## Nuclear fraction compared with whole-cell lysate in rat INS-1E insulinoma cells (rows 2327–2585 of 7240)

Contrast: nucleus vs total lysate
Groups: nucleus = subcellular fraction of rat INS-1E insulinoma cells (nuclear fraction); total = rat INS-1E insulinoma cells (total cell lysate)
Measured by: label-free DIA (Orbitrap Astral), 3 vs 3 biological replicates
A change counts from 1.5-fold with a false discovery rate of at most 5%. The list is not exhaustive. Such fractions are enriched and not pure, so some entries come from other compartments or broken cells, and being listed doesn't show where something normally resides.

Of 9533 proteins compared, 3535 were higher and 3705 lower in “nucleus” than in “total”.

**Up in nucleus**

| gene name | name | fold change | same direction in |
| --- | --- | --- | --- |
| Cep68 | Centrosomal protein of 68 kDa | 5.7x | 3/3 |
| Ddx31 | ATP-dependent RNA helicase | 5.7x | 3/3 |
| Zfp81 | Zinc finger protein 81 | 5.7x | 3/3 |
| Prickle1 | Prickle-like protein 1 | 5.7x | 3/3 |
| Kpna3 | Importin subunit alpha | 5.7x | 3/3 |
| Entrep2 | Endosomal transmembrane epsin interactor 2 | 5.7x | 3/3 |
| Lsm8 | U6 snRNA-associated Sm-like protein LSm8 | 5.7x | 3/3 |
| Rtl5 | Retrotransposon Gag like 5 | 5.7x | 3/3 |
| Tent4b | Terminal nucleotidyltransferase 4B | 5.7x | 3/3 |
| Crtap | Cartilage associated protein | 5.7x | 3/3 |
| Cdc5l | Cell division cycle 5-like protein | 5.7x | 3/3 |
| Wrnip1 | ATPase WRNIP1 | 5.7x | 3/3 |
| Rassf5 | Ras association domain-containing protein 5 | 5.7x | 3/3 |
| Tmem143 | Transmembrane protein 143 | 5.7x | 3/3 |
| Zfp111 | Zinc finger protein 111 | 5.7x | 3/3 |
| Zfp319 | Zinc finger protein 319 | 5.7x | 3/3 |
| Nos1ap | Carboxyl-terminal PDZ ligand of neuronal nitric oxide synthase protein | 5.7x | 3/3 |
| Snrnp35 | U11/U12 small nuclear ribonucleoprotein 35 kDa protein | 5.7x | 3/3 |
| Cenpi | Centromere protein I | 5.7x | 3/3 |
| Dcaf13 | DDB1- and CUL4-associated factor 13 | 5.6x | 3/3 |
| Lbr | Delta(14)-sterol reductase LBR | 5.6x | 3/3 |
| Tll1 | Metalloendopeptidase | 5.6x | 3/3 |
| Trak2 | Trafficking kinesin-binding protein 2 | 5.6x | 3/3 |
| Zfhx3 | Zinc finger homeobox 3 | 5.6x | 3/3 |
| Samd1 | Sterile alpha motif domain containing 1 | 5.6x | 3/3 |
| Krcc1 | Lysine-rich coiled-coil protein 1 | 5.6x | 3/3 |
| Farp2 | FERM, ARHGEF and pleckstrin domain-containing protein 2 | 5.6x | 3/3 |
| Zfp84 | Zinc finger protein 84 | 5.6x | 3/3 |
| Zfp1 | Zinc finger protein 1 | 5.6x | 3/3 |
| Aldh18a1 | Delta-1-pyrroline-5-carboxylate synthase | 5.6x | 3/3 |
| Nifk | MKI67 FHA domain-interacting nucleolar phosphoprotein | 5.6x | 3/3 |
| Mbd2 | Methyl-CpG binding domain protein 2 | 5.6x | 3/3 |
| Snrnp70 | U1 small nuclear ribonucleoprotein 70 kDa | 5.6x | 3/3 |
| Yju2b | Probable splicing factor YJU2B | 5.6x | 3/3 |
| Fancb | FA complementation group B | 5.6x | 3/3 |
| Zfp952 | Zinc finger protein 952 | 5.6x | 3/3 |
| U2af1l4 | Splicing factor U2AF 26 kDa subunit | 5.6x | 3/3 |
| Ppwd1 | Peptidylprolyl isomerase domain and WD repeat-containing protein 1 | 5.6x | 3/3 |
| Myo18a | Myosin XVIIIa | 5.6x | 3/3 |
| Galc | Galactocerebrosidase | 5.6x | 3/3 |
| Eml2 | EMAP like 2 | 5.6x | 3/3 |
| Apc2 | APC regulator of WNT signaling pathway 2 | 5.6x | 3/3 |
| Rev3l | DNA polymerase zeta catalytic subunit | 5.6x | 3/3 |
| Arid4a | AT-rich interactive domain-containing protein 4A | 5.6x | 3/3 |
| Tatdn2 | TatD DNase domain containing 2 | 5.5x | 3/3 |
| Dgcr8 | Microprocessor complex subunit DGCR8 | 5.5x | 3/3 |
| Zc3h6 | Zinc finger CCCH type containing 6 | 5.5x | 3/3 |
| Hnrnpl | Heterogeneous nuclear ribonucleoprotein L | 5.5x | 3/3 |
| Fbxl4 | F-box/LRR-repeat protein 4 | 5.5x | 3/3 |
| Nip7 | 60S ribosome subunit biogenesis protein NIP7 homolog | 5.5x | 3/3 |
| Ints1 | Integrator complex subunit 1 | 5.5x | 3/3 |
| Zfp654 | Zinc finger protein 654 | 5.5x | 3/3 |
| Rsl1d1 | Ribosomal L1 domain-containing protein 1 | 5.5x | 3/3 |
| Rpp30 | Ribonuclease P/MRP subunit p30 | 5.5x | 3/3 |
| Cbx6 | Chromobox 6 | 5.5x | 3/3 |
| Flii | FLII, actin remodeling protein | 5.5x | 3/3 |
| Zfp324 | Zinc finger protein 324 | 5.5x | 3/3 |
| Srek1 | Splicing regulatory glutamic acid and lysine rich protein 1 | 5.5x | 3/3 |
| Zfp341 | Zinc finger protein 341 | 5.5x | 3/3 |
| Csnk2b | Casein kinase II subunit beta | 5.5x | 3/3 |
| Itsn2 | Intersectin 2 | 5.5x | 3/3 |
| Jarid2 | Protein Jumonji | 5.5x | 3/3 |
| Ints14 | Integrator complex subunit 14 | 5.5x | 3/3 |
| Clmn | Calmin | 5.5x | 3/3 |
| Zfp770 | Zinc finger protein 770 | 5.5x | 3/3 |
| Ints9 | Integrator complex subunit 9 | 5.5x | 3/3 |
| Slx4 | Structure-specific endonuclease subunit SLX4 | 5.5x | 3/3 |
| Iws1 | Interacts with SUPT6H, CTD assembly factor 1 | 5.5x | 3/3 |
| Pik3c2b | Phosphatidylinositol-4-phosphate 3-kinase, catalytic subunit type 2 beta | 5.5x | 3/3 |
| Cfap20 | Cilia and flagella associated protein 20 | 5.5x | 3/3 |
| Zbtb33 | Transcriptional regulator Kaiso | 5.5x | 3/3 |
| Nol4 | Nucleolar protein 4 | 5.5x | 3/3 |
| Cdh4 | Cadherin-4 | 5.4x | 3/3 |
| Max | Protein max | 5.4x | 3/3 |
| Phc1 | Polyhomeotic homolog 1 | 5.4x | 3/3 |
| Dagla | Diacylglycerol lipase-alpha | 5.4x | 3/3 |
| Armcx1 | Armadillo repeat-containing X-linked protein 1 | 5.4x | 3/3 |
| Krr1 | KRR1 small subunit processome component | 5.4x | 3/3 |
| Cacna1d | Voltage-dependent L-type calcium channel subunit alpha | 5.4x | 3/3 |
| Ccsap | Centriole, cilia and spindle-associated protein | 5.4x | 3/3 |
| Trpm3 | Transient receptor potential cation channel subfamily M member 3 | 5.4x | 3/3 |
| Mmp11 | Stromelysin-3 | 5.4x | 3/3 |
| Cd320 | CD320 antigen | 5.4x | 3/3 |
| Zfp534l2 | Zinc finger protein 534 like 2 | 5.4x | 3/3 |
| Rimbp2 | RIMS binding protein 2 | 5.4x | 3/3 |
| Hnrnpa0 | Heterogeneous nuclear ribonucleoprotein A0 | 5.4x | 3/3 |
| Arid1a | AT-rich interaction domain 1A | 5.4x | 3/3 |
| Smarcc1 | SWI/SNF related, matrix associated, actin dependent regulator of chromatin, subfamily c, member 1 | 5.4x | 3/3 |
| Strbp | Spermatid perinuclear RNA-binding protein | 5.4x | 3/3 |
| Gfra1 | GDNF family receptor alpha-1 | 5.4x | 3/3 |
| Ctnna1 | Catenin alpha-1 | 5.4x | 3/3 |
| Tomm22 | Mitochondrial import receptor subunit TOM22 homolog | 5.4x | 3/3 |
| Klhl26 | Kelch-like family member 26 | 5.4x | 3/3 |
| Rbm11 | RNA binding motif protein 11 | 5.4x | 3/3 |
| Znf624l | Zinc finger protein 624 like | 5.4x | 3/3 |
| Tbp | TATA box binding protein | 5.4x | 3/3 |
| Kpna1 | Importin subunit alpha-5 | 5.4x | 3/3 |
| Zfp568 | Zinc finger protein 568 | 5.4x | 3/3 |
| Zbtb11 | Zinc finger and BTB domain-containing protein 11 | 5.4x | 3/3 |
| Tmem160 | Transmembrane protein 160 | 5.4x | 3/3 |
| Cbx7 | Chromobox 7 | 5.4x | 3/3 |
| Slc25a31 | ADP/ATP translocase | 5.4x | 3/3 |
| Nhp2 | H/ACA ribonucleoprotein complex subunit 2 | 5.3x | 3/3 |
| Zc3h14 | Zinc finger CCCH domain-containing protein 14 | 5.3x | 3/3 |
| Chd2 | Chromodomain helicase DNA binding protein 2 | 5.3x | 3/3 |
| Znf18 | Zinc finger protein 18 | 5.3x | 3/3 |
| Ints11 | Integrator complex subunit 11 | 5.3x | 3/3 |
| Cdpf1 | Cysteine-rich DPF motif domain-containing protein 1 | 5.3x | 3/3 |
| Gjd2 | Gap junction delta-2 protein | 5.3x | 3/3 |
| Pdzd4 | PDZ domain containing 4 | 5.3x | 3/3 |
| Blm | DNA 3'-5' helicase | 5.3x | 3/3 |
| Cpsf7 | Cleavage and polyadenylation specificity factor subunit 7 | 5.3x | 3/3 |
| Racgap1 | Rac GTPase-activating protein 1 | 5.3x | 3/3 |
| Actg2 | Actin, gamma-enteric smooth muscle | 5.3x | 3/3 |
| Ctdsp1 | protein-serine/threonine phosphatase | 5.3x | 3/3 |
| Tnrc18 | Trinucleotide repeat-containing gene 18 protein | 5.3x | 3/3 |
| LOC120094816 | Zinc finger protein 1007 like 1 | 5.3x | 3/3 |
| Dcp2 | Decapping mRNA 2 | 5.3x | 3/3 |
| Orc5 | Origin recognition complex subunit 5 | 5.3x | 3/3 |
| Fanca | FA complementation group A | 5.3x | 3/3 |
| Hnrnpa2b1 | Heterogeneous nuclear ribonucleoproteins A2/B1 | 5.3x | 3/3 |
| Prnp | Major prion protein | 5.3x | 3/3 |
| Wdr83 | WD repeat domain-containing protein 83 | 5.3x | 3/3 |
| Phc2 | Polyhomeotic homolog 2 | 5.3x | 3/3 |
| Bcl7a | B-cell CLL/lymphoma 7 protein family member A | 5.3x | 3/3 |
| Hdac1 | Histone deacetylase 1 | 5.3x | 3/3 |
| Ndufb5 | NADH dehydrogenase [ubiquinone] 1 beta subcomplex subunit 5, mitochondrial | 5.3x | 3/3 |
| Vangl2 | Vang-like protein 2 | 5.3x | 3/3 |
| Sirt3 | Sirtuin 3 | 5.3x | 3/3 |
| Fbxo11 | F-box only protein 11 | 5.3x | 3/3 |

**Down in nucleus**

| gene name | protein name | fold change | same direction in |
| --- | --- | --- | --- |
| Map4k2 | Mitogen-activated protein kinase kinase kinase kinase | 5.7x | 3/3 |
| Tspan13 | Tetraspanin-13 | 5.7x | 3/3 |
| Vipas39 | Spermatogenesis-defective protein 39 homolog | 5.7x | 3/3 |
| Mid1ip1 | Mid1-interacting protein 1 | 5.7x | 3/3 |
| Coasy | Bifunctional coenzyme A synthase | 5.7x | 3/3 |
| Rufy3 | RUN and FYVE domain containing 3 | 5.7x | 3/3 |
| Eipr1 | EARP and GARP complex-interacting protein 1 | 5.6x | 3/3 |
| Saal1 | Serum amyloid A-like 1 | 5.6x | 2/2 |
| Rabep1 | Rab GTPase-binding effector protein 1 | 5.6x | 3/3 |
| Rapgef6 | Rap guanine nucleotide exchange factor 6 | 5.6x | 3/3 |
| Setd7 | Histone-lysine N-methyltransferase SETD7 | 5.6x | 3/3 |
| Sh3glb1 | Endophilin-B1 | 5.6x | 3/3 |
| Abitram | Protein Abitram | 5.6x | 3/3 |
| Setd3 | Actin-histidine N-methyltransferase | 5.6x | 3/3 |
| Trmt11 | tRNA (guanine(10)-N(2))-methyltransferase TRMT11 | 5.6x | 3/3 |
| Get4 | Sad1 and UNC84 domain containing 1 | 5.6x | 3/3 |
| Scrn3 | Secernin 3 | 5.6x | 2/2 |
| Lpin1 | phosphatidate phosphatase | 5.6x | 3/3 |
| Ankrd13d | Ankyrin repeat domain 13D | 5.6x | 3/3 |
| Herc4 | Probable E3 ubiquitin-protein ligase HERC4 | 5.6x | 3/3 |
| Yrdc | Threonylcarbamoyl-AMP synthase | 5.6x | 3/3 |
| Wipi1 | WD repeat domain phosphoinositide-interacting protein 1 | 5.6x | 3/3 |
| Dph1 | 2-(3-amino-3-carboxypropyl)histidine synthase subunit 1 | 5.6x | 3/3 |
| Ncdn | Neurochondrin | 5.6x | 3/3 |
| Rps6ka3 | Ribosomal protein S6 kinase | 5.6x | 3/3 |
| Ncoa7 | Nuclear receptor coactivator 7 | 5.6x | 3/3 |
| Ube2c | Ubiquitin-conjugating enzyme E2 C | 5.5x | 2/2 |
| Elp2 | Elongator complex protein 2 | 5.5x | 3/3 |
| Nt5c3a | 5'-nucleotidase | 5.5x | 3/3 |
| Hdac6 | Protein deacetylase HDAC6 | 5.5x | 3/3 |
| Pam16 | Presequence translocase associated motor 16 | 5.5x | 3/3 |
| Qtrt2 | Queuine tRNA-ribosyltransferase accessory subunit 2 | 5.5x | 3/3 |
| ENSRNOG00000070921 | SEC24 homolog D, COPII coat complex component | 5.5x | 3/3 |
| Elp3 | Elongator complex protein 3 | 5.5x | 3/3 |
| Map1s | Microtubule-associated protein 1S | 5.5x | 3/3 |
| Cutc | Copper homeostasis protein cutC homolog | 5.5x | 3/3 |
| Pdcl | Phosducin-like protein | 5.5x | 3/3 |
| Mrpl43 | Large ribosomal subunit protein mL43 | 5.5x | 3/3 |
| Sh3pxd2a | SH3 and PX domains 2A | 5.5x | 3/3 |
| Appl2 | DCC-interacting protein 13-beta | 5.5x | 3/3 |
| Ipo8 | Importin 8 | 5.5x | 3/3 |
| Tab1 | TGF-beta activated kinase 1/MAP3K7 binding protein 1 | 5.5x | 3/3 |
| B1WC88 | UPF0729 protein C18orf32 homolog | 5.5x | 3/3 |
| Chmp2b | Charged multivesicular body protein 2B | 5.5x | 3/3 |
| Cct5 | T-complex protein 1 subunit epsilon | 5.4x | 3/3 |
| Elac2 | Zinc phosphodiesterase ELAC protein 2 | 5.4x | 3/3 |
| Psmc3ip | Homologous-pairing protein 2 homolog | 5.4x | 2/2 |
| Tars3 | threonine--tRNA ligase | 5.4x | 3/3 |
| Epg5 | Ectopic P-granules 5 autophagy tethering factor | 5.4x | 3/3 |
| Tns3 | Tensin 3 | 5.4x | 3/3 |
| Oard1 | O-acyl-ADP-ribose deacylase 1 | 5.4x | 2/2 |
| Lig1 | DNA ligase | 5.4x | 3/3 |
| Psmd12 | 26S proteasome non-ATPase regulatory subunit 12 | 5.4x | 3/3 |
| Chmp5 | Charged multivesicular body protein 5 | 5.4x | 3/3 |
| Marcks | Myristoylated alanine-rich C-kinase substrate | 5.4x | 3/3 |
| Ubr7 | Ubiquitin protein ligase E3 component n-recognin 7 | 5.4x | 3/3 |
| Ubqln2 | Ubiquilin 2 | 5.4x | 3/3 |
| Psmc5 | 26S proteasome regulatory subunit 8 | 5.4x | 3/3 |
| Nol3 | Nucleolar protein 3 | 5.4x | 2/2 |
| Akap13 | A-kinase anchor protein 13 | 5.4x | 3/3 |
| Msto1 | Protein misato homolog 1 | 5.4x | 3/3 |
| Psmd3 | 26S proteasome non-ATPase regulatory subunit 3 | 5.4x | 3/3 |
| Fis1 | Mitochondrial fission 1 protein | 5.4x | 3/3 |
| Septin7 | Septin-7 | 5.4x | 3/3 |
| Rnf25 | Ring finger protein 25 | 5.4x | 2/2 |
| Septin10 | Septin-10 | 5.4x | 3/3 |
| Hbs1l | HBS1-like protein | 5.4x | 3/3 |
| Septin9 | Septin-9 | 5.4x | 3/3 |
| Mien1 | Migration and invasion enhancer 1 | 5.4x | 3/3 |
| Ptk2b | Protein-tyrosine kinase 2-beta | 5.4x | 3/3 |
| Mapk8 | Stress-activated protein kinase JNK | 5.4x | 3/3 |
| Septin5 | Septin-5 | 5.4x | 3/3 |
| Fahd1 | Oxaloacetate tautomerase FAHD1, mitochondrial | 5.3x | 3/3 |
| Hspa14 | Heat shock 70 kDa protein 14 | 5.3x | 3/3 |
| Pfdn4 | Prefoldin subunit 4 | 5.3x | 3/3 |
| Smyd2 | N-lysine methyltransferase SMYD2 | 5.3x | 3/3 |
| Dennd4c | DENN domain containing 4C | 5.3x | 3/3 |
| Ripk1 | Receptor-interacting serine/threonine-protein kinase 1 | 5.3x | 3/3 |
| Katnal1 | Katanin p60 ATPase-containing subunit A-like 1 | 5.3x | 3/3 |
| Ppp6r1 | Protein phosphatase 6, regulatory subunit 1 | 5.3x | 3/3 |
| Rasa4 | RAS p21 protein activator 4 | 5.3x | 3/3 |
| Qrich1 | Glutamine-rich 1 | 5.3x | 3/3 |
| Rel | REL proto-oncogene, NF-kB subunit | 5.3x | 2/2 |
| Ubr1 | E3 ubiquitin-protein ligase | 5.3x | 3/3 |
| Tbc1d24 | TBC1 domain family member 24 | 5.3x | 2/2 |
| Chmp1b2 | Charged multivesicular body protein 1B2 | 5.2x | 3/3 |
| Mef2a | Myocyte enhancer factor 2a | 5.2x | 2/2 |
| Kif21a | Kinesin family member 21A | 5.2x | 3/3 |
| Trim21 | E3 ubiquitin-protein ligase TRIM21 | 5.2x | 3/3 |
| Sh3glb2 | Endophilin-B2 | 5.2x | 3/3 |
| Pde12 | Phosphodiesterase 12 | 5.2x | 3/3 |
| Rnls | Renalase, FAD-dependent amine oxidase | 5.2x | 2/2 |
| Arap1 | Arf-GAP with Rho-GAP domain, ANK repeat and PH domain-containing protein 1 | 5.2x | 3/3 |
| Tmem97 | Sigma intracellular receptor 2 | 5.2x | 3/3 |
| Arf1 | ADP-ribosylation factor 1 | 5.2x | 3/3 |
| Hectd1 | E3 ubiquitin-protein ligase | 5.2x | 3/3 |
| Pik3ap1 | Phosphoinositide-3-kinase adaptor protein 1 | 5.2x | 3/3 |
| Acbd6 | Acyl-CoA-binding domain-containing protein 6 | 5.2x | 3/3 |
| Ctbs | Di-N-acetylchitobiase | 5.2x | 3/3 |
| Dnm3 | dynamin GTPase | 5.2x | 3/3 |
| Anks1a | Ankyrin repeat and SAM domain-containing protein 1A | 5.2x | 3/3 |
| Rabgef1 | RAB guanine nucleotide exchange factor 1 | 5.2x | 3/3 |
| Vta1 | Vesicle trafficking 1 | 5.2x | 3/3 |
| Vps37c | VPS37C subunit of ESCRT-I | 5.2x | 3/3 |
| Gpn3 | GPN-loop GTPase 3 | 5.2x | 3/3 |
| Septin11 | Septin-11 | 5.2x | 3/3 |
| Irak1 | Interleukin-1 receptor-associated kinase 1 | 5.2x | 3/3 |
| Cul1 | Cullin 1 | 5.2x | 3/3 |
| Ap3b2 | AP-3 complex subunit beta | 5.2x | 3/3 |
| Nek7 | Serine/threonine-protein kinase Nek7 | 5.1x | 3/3 |
| Stk25 | non-specific serine/threonine protein kinase | 5.1x | 3/3 |
| Btbd8 | BTB/POZ domain-containing protein 8 | 5.1x | 3/3 |
| Bltp3b | Bridge-like lipid transfer protein family member 3B | 5.1x | 3/3 |
| Set | Protein SET | 5.1x | 3/3 |
| Ngef | Ephexin-1 | 5.1x | 3/3 |
| Fem1a | Protein fem-1 homolog A | 5.1x | 3/3 |
| Kbtbd2 | Kelch repeat and BTB domain containing 2 | 5.1x | 3/3 |
| Aamp | Angio-associated, migratory cell protein | 5.1x | 3/3 |
| Psmd14 | Proteasome (Prosome, macropain) 26S subunit, non-ATPase, 14 | 5.1x | 3/3 |
| Tbc1d8 | TBC1 domain family, member 8 | 5.1x | 3/3 |
| Katnb1 | Katanin p80 WD40 repeat-containing subunit B1 | 5.1x | 3/3 |
| Kcmf1 | E3 ubiquitin-protein ligase KCMF1 | 5.1x | 3/3 |
| Dnajc2 | DnaJ homolog subfamily C member 2 | 5.1x | 3/3 |
| Phaf1 | Phagosome assembly factor 1 | 5x | 3/3 |
| Iqgap2 | IQ motif containing GTPase activating protein 2 | 5x | 3/3 |
| Tbc1d9b | TBC1 domain family member 9B | 5x | 3/3 |
| Klhl25 | Kelch-like protein 25 | 5x | 3/3 |
| Exoc1 | Exocyst complex component 1 | 5x | 3/3 |
| Bloc1s6 | Biogenesis of lysosome-related organelles complex 1 subunit 6 | 5x | 3/3 |